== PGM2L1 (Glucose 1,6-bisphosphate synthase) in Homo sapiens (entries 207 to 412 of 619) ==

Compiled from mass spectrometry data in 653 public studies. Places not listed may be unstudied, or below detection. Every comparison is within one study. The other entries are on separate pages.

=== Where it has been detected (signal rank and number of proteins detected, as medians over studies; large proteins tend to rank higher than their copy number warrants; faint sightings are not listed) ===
- exocrine pancreas parenchyma  #2400 of 5900 (1 study)
- CFPAC-1 cells  #1400 of 2100 (1 study)
- SNU-387 cells  #2500 of 6300 (2 studies, 1800 to 3200)
- blood neutrophils  #2000 of 4000 (6 studies, 1200 to 2500)
- Jurkat cells  #2700 of 7100 (10 studies, middle half 2300 to 3400)
- mammary xenograft tumor (Homo sapiens with Mus musculus)  #2800 of 8100 (1 study)
- U2OS cells  #2600 of 6700 (12 studies, middle half 2100 to 3100)
- ovarian clear cell carcinoma cells  #2500 of 6100 (1 study)
- breast tumor  #2100 of 4500 (4 studies, 1400 to 2600)
- OCI-AML5 cells  #2400 of 5900 (1 study)
- A549 cells (Homo sapiens with Influenza A virus)  #2700 of 7100 (4 studies, 1800 to 4400)
- BT40 cells  #2200 of 4600 (1 study)
- pelvis bone marrow  #2400 of 5500 (1 study)
- cancer cell lines  #2600 of 6600 (1 study)
- KARPAS-45 cells  #1900 of 3400 (1 study)
- BT-474 cells  #2500 of 6100 (3 studies, 87 to 3600)
- synovial membrane  #2700 of 7000 (1 study)
- LNCaP AI cells  #2700 of 6700 (1 study)
- colorectal tumor  #2300 of 5100 (4 studies, 2200 to 3800)
- transplanted colon organoids  #2700 of 6700 (1 study)
- iPS cells  #2200 of 4300 (3 studies, 1800 to 2200)
- SW1710 cells  #1700 of 2500 (1 study)
- K562 cells  #2900 of 7600 (4 studies, 2400 to 3900)
- intestinal epithelial cell monolayers  #2500 of 5500 (1 study)
- bone marrow plasma cells  #2600 of 5900 (1 study)
- NALM-6 cells  #3000 of 8100 (1 study)
- IMR-90 cells  #2900 of 7500 (1 study)
- lung  #2600 of 5800 (5 studies, 1400 to 3400)
- HFFF-TERT fibroblasts (Homo sapiens with Human betaherpesvirus 5)  #2800 of 7000 (2 studies, 2200 to 3500)
- MEG-01 cells  #2900 of 7300 (2 studies, 1500 to 4300)
- myotubes  #2000 of 3500 (2 studies, 1000 to 3000)
- bone marrow mesenchymal stromal cells  #2600 of 5800 (1 study)
- myoblasts (Homo sapiens with Zika virus)  #2000 of 3300 (1 study)
- TIG-3 cells  #2800 of 6700 (1 study)
- T cells  #2500 of 5100 (3 studies, 2200 to 3500)
- U937 cells  #3000 of 7300 (1 study)
- H4 neuroglioma cells  #2100 of 3500 (1 study)
- HFFF-TERT fibroblasts (Homo sapiens with human cytomegalovirus)  #2700 of 5800 (1 study)
- IGROV1 cells  #2500 of 5200 (1 study)
- neutrophils  #2200 of 3900 (2 studies, 1800 to 2600)
- liver metastasis  #2900 of 7000 (1 study)
- TEX cells  #2900 of 6800 (1 study)
- Calu-3 cells (Homo sapiens with Severe acute respiratory syndrome coronavirus 2)  #3100 of 7500 (2 studies, 2100 to 4000)
- cardiac organoids  #2900 of 6600 (1 study)
- Ewing sarcoma cells  #3000 of 7300 (1 study)
- keratinocytes  #2500 of 4900 (1 study)
- vertebra bone marrow  #2600 of 5400 (1 study)
- olfactory mucosa  #2100 of 3300 (1 study)
- iPSC-derived cardiac cells  #3000 of 6800 (1 study)
- melanoma  #3100 of 7300 (1 study)
- JHOC-5 cells  #3000 of 6900 (2 studies, 1500 to 4500)
- astrocytes (Homo sapiens with Human immunodeficiency virus 1 with Severe acute respiratory syndrome coronavirus 2)  #2700 of 5600 (1 study)
- astrocytes (Homo sapiens with Severe acute respiratory syndrome coronavirus 2)  #2700 of 5600 (1 study)
- pancreatic islets  #2500 of 4700 (1 study)
- KM12SM cells  #3000 of 6700 (1 study)
- patient-derived tumoroids  #3000 of 6600 (1 study)
- GP2d cells  #2900 of 6200 (1 study)
- ChiPS4 cells  #2300 of 3900 (1 study)
- urinary bladder  #2500 of 4600 (1 study)
- OE19 cells  #2100 of 3200 (1 study)
- HFFF-TERT fibroblasts  #3000 of 6900 (2 studies, 2400 to 3700)
- peripheral blood mononuclear cells  #2900 of 6100 (4 studies, 2000 to 3100)
- brainstem organoids  #2000 of 3000 (1 study)
- HMC3 cells  #3300 of 8200 (1 study)
- neuroepithelial stem cells  #2100 of 3200 (1 study)
- Flp-In 293 cells  #3200 of 7700 (1 study)
- iPSC-derived astrocytes  #3100 of 6900 (3 studies, 900 to 4700)
- HFFF-TERT fibroblasts (Homo sapiens with Vaccinia virus)  #3100 of 6900 (2 studies, 2400 to 3800)
- hTERT RPE-1 cells  #3300 of 7800 (2 studies, 2300 to 4300)
- bone marrow mesenchymal stem cells  #3100 of 7100 (1 study)
- gingival fibroblasts (Homo sapiens with Human alphaherpesvirus 1)  #2700 of 5200 (1 study)
- pancreatic tumor epithelium  #2100 of 3200 (1 study)
- mammary epithelial and breast cancer cell lines  #2400 of 4300 (1 study)
- A549-ACE2 cells (Homo sapiens with Severe acute respiratory syndrome coronavirus 2)  #2900 of 6000 (2 studies, 1900 to 3900)
- low-grade serous ovarian carcinoma cell lines  #2800 of 5500 (1 study)
- KG-1a cells  #2900 of 6000 (1 study)
- osteoblasts  #3200 of 7100 (1 study)
- 1321N1 cells  #3900 of 11000 (1 study)
- P12-ICHIKAWA cells  #2200 of 3300 (1 study)
- Huh7 cells  #3400 of 8200 (5 studies, 1900 to 4700)
- giant cell tumor of bone cells  #3200 of 7000 (1 study)
- skin fibroblasts  #2900 of 5700 (3 studies, 1800 to 3300)
- SUP-T1 cells  #2100 of 3100 (1 study)
- choroid plexus organoids  #3000 of 6300 (1 study)
- Kasumi-1 cells  #2500 of 4200 (1 study)
- breast  #3100 of 6600 (2 studies, 2800 to 3400)
- DKFZ-BT66 cells  #2900 of 5700 (1 study)
- ES-2 cells  #2700 of 4800 (1 study)
- metastatic pancreatic ductal adenocarcinoma tumor  #3200 of 7000 (1 study)
- LGG275 astrocytoma cells  #2800 of 5300 (1 study)
- colon  #2600 of 4400 (5 studies, 1500 to 3200)
- limbal epithelial stem cells  #2500 of 4100 (1 study)
- CCRF-CEM cells  #2400 of 3600 (1 study)
- TT cells  #3500 of 8100 (1 study)
- ARPE-19 cells  #3200 of 6600 (2 studies, 3000 to 3300)
- rectal cancer  #2500 of 4000 (1 study)
- sperm  #2800 of 5000 (3 studies, 2700 to 3900)
- SK-N-BE(2) cells  #3200 of 6600 (2 studies, 2500 to 3800)
- pancreatic cancer cell lines  #2300 of 3500 (1 study)
- A673 cells  #3000 of 5900 (2 studies, 1800 to 4300)
- SUM159PT cells  #3000 of 5600 (5 studies, 2200 to 3800)
- exocrine pancreas  #3000 of 5800 (2 studies, 2800 to 3300)
- BT-549 cells  #3400 of 7200 (2 studies, 2000 to 4800)
- ALL-SIL cells  #2300 of 3300 (1 study)
- colorectal cancer organoids  #3200 of 6300 (2 studies, 3000 to 3400)
- iPSC-derived microglia  #3200 of 6500 (1 study)
- fibroblasts (Homo sapiens with Murine respirovirus)  #3400 of 7300 (1 study)
- cholangiocytes  #3500 of 7500 (1 study)
- foreskin fibroblasts  #2800 of 4900 (2 studies, 1700 to 3900)
- blastocyst  #3100 of 5800 (1 study)
- mesangial cells  #3400 of 6800 (1 study)
- liver sinusoidal endothelial cells  #3400 of 6800 (1 study)
- GAMG cells  #3400 of 7000 (2 studies, 2500 to 4300)
- trophoblast stem cells  #2900 of 5200 (2 studies, 1700 to 4200)
- retinal pigment epithelium  #3500 of 7100 (1 study)
- thyroid gland  #2600 of 4100 (2 studies, 2600 to 2700)
- MDA-MB-231 cells  #3300 of 6400 (13 studies, middle half 2900 to 3900)
- NBL-S cells  #2600 of 3900 (1 study)
- iPSC-derived retinal pigment epithelium  #3600 of 7600 (1 study)
- MCF7 and T47D cells  #3600 of 7400 (1 study)
- KCNR cells  #3900 of 8700 (1 study)
- iPSC-derived cardioids  #2800 of 4600 (1 study)
- SW480 cells  #3700 of 7900 (5 studies, 1400 to 4800)
- prostate cancer cells  #4100 of 9600 (1 study)
- iPSC-derived cardiomyocytes  #3400 of 6500 (3 studies, 2000 to 3600)
- T24 cells  #3700 of 7700 (2 studies, 3300 to 4200)
- colon organoids  #3100 of 5400 (2 studies, 2200 to 4000)
- OECM-1 cells  #3500 of 6700 (1 study)
- urothelial cells  #3700 of 7500 (1 study)
- skin  #3100 of 5000 (2 studies, 2700 to 3400)
- microglia  #3700 of 7200 (1 study)
- bronchial epithelial cells (Homo sapiens with Severe acute respiratory syndrome coronavirus 2)  #3200 of 5400 (1 study)
- pancreatic cancer cells  #3400 of 6300 (1 study)
- bronchial epithelial cells (Homo sapiens with Severe acute respiratory syndrome-related coronavirus)  #3200 of 5400 (1 study)
- HepG2 cells  #3400 of 6200 (5 studies, 2100 to 5300)
- LX-2 cells  #3800 of 7300 (2 studies, 3500 to 4000)
- A375 cells  #3900 of 8000 (2 studies, 2500 to 5400)
- urothelial cells (Homo sapiens with BK polyomavirus)  #3800 of 7500 (1 study)
- HFF-1 cells  #3700 of 7200 (2 studies, 3700 to 3800)
- CD4+ CAR-T cells  #3200 of 5100 (1 study)
- QBI-293 cells  #3700 of 7000 (1 study)
- colon goblet cells  #3700 of 6800 (1 study)
- pluripotent stem cells  #3300 of 5600 (1 study)
- hepatic stellate cells  #3600 of 6400 (1 study)
- H1299 cells  #3900 of 7500 (2 studies, 2900 to 4900)
- HCCLM3 cells  #3400 of 5800 (1 study)
- A-498 cells  #3800 of 7400 (1 study)
- leukemic stem/progenitor cells  #4000 of 7800 (1 study)
- HEK293T cells  #3800 of 7300 (15 studies, middle half 3300 to 4700)
- Merkel cell carcinoma xenograft tumor (Homo sapiens with Mus musculus)  #4700 of 11000 (1 study)
- MCF7 cells  #4100 of 8300 (5 studies, 2600 to 5500)
- bronchial epithelial cells  #3300 of 5500 (1 study)
- embryoid bodies  #3900 of 7200 (1 study)
- KM12C cells  #3700 of 6800 (1 study)
- MFM223 and MDA-MB-231 cells  #3800 of 6900 (1 study)
- LS180 cells  #4800 of 11000 (1 study)
- lymphoma cell lines  #4400 of 9100 (1 study)
- luminal progenitor cells  #3500 of 5800 (1 study)
- ME-1 cells  #3500 of 5800 (1 study)
- RKO cells  #3700 of 6500 (2 studies, 3200 to 4300)
- HEK293 cells  #3900 of 7200 (24 studies, middle half 3600 to 4300)
- H460 cells  #3800 of 6500 (1 study)
- SK-BR-3 cells  #3500 of 5600 (1 study)
- SW620 cells  #3900 of 6800 (3 studies, 2500 to 4700)
- colon mucosa  #3300 of 4900 (1 study)
- LNCaP cells  #3800 of 6400 (2 studies, 2700 to 4900)
- mesenchymal stem cells  #4000 of 7200 (2 studies, 3900 to 4200)
- ERα-CALUX cells  #3300 of 4700 (1 study)
- HCT116 cells  #4100 of 7300 (10 studies, middle half 3700 to 4300)
- MAST109 cells  #4500 of 8700 (1 study)
- HFF-1 cells (Homo sapiens with Human betaherpesvirus 5)  #3400 of 5100 (1 study)
- D283 Med cells  #4800 of 9600 (1 study)
- pericytes  #3900 of 6500 (1 study)
- SH-SY5Y cells  #4400 of 8000 (10 studies, middle half 3500 to 4700)
- HAP1 cells  #4300 of 7600 (5 studies, 3400 to 6300)
- iPSC-derived macrophages  #4200 of 7200 (2 studies, 2800 to 5500)
- HT-29 cells  #4500 of 8300 (4 studies, 3900 to 4600)
- cultured cancer cells  #4500 of 8300 (1 study)
- mobilized peripheral blood CD34+ cells  #4500 of 8300 (1 study)
- MDA-MB-231-LM2 cells  #3700 of 5600 (1 study)
- OE33 cells  #3700 of 5500 (1 study)
- SNU-423 cells  #4100 of 6600 (1 study)
- DU145 cells  #3900 of 6000 (1 study)
- synovial fibroblasts  #3900 of 6000 (1 study)
- A549-ACE2 cells (Homo sapiens with Severe acute respiratory syndrome-related coronavirus)  #3800 of 5700 (1 study)
- HL-60 cells  #3900 of 5900 (1 study)
- DLD-1 cells  #4200 of 6600 (3 studies, 3000 to 4600)
- OVCAR-8 cells  #4000 of 6000 (1 study)
- skin tumor  #4200 of 6500 (1 study)
- Hep3B2.1-7 cells  #4200 of 6600 (1 study)
- THP-1 cells  #4000 of 5900 (1 study)
- SU.86.86 cells  #4700 of 7900 (1 study)
- MCF10A cells  #4500 of 7300 (3 studies, 3100 to 4700)
- head and neck squamous cell carcinoma tumor  #5100 of 9200 (1 study)
- SK-MEL-147 cells  #4700 of 8000 (1 study)
- Mast97 cells  #5000 of 8700 (1 study)
- CD34+ hematopoietic stem/progenitor cells  #4400 of 7000 (1 study)
- valve interstitial cells  #4600 of 7600 (1 study)
- cultured adipocytes  #4100 of 6000 (1 study)
- NCI-H929 cells  #5000 of 8500 (1 study)
- LPS141 cells  #5000 of 8200 (1 study)
- PSN1 cells  #5200 of 8900 (1 study)
- CD8+ CAR-T cells  #4400 of 6400 (1 study)
- HaCaT cells (Homo sapiens with Human alphaherpesvirus 1)  #4500 of 6600 (1 study)
- HT-1080 cells  #5200 of 8900 (1 study)
- HMy2.C1R cells  #5000 of 7700 (1 study)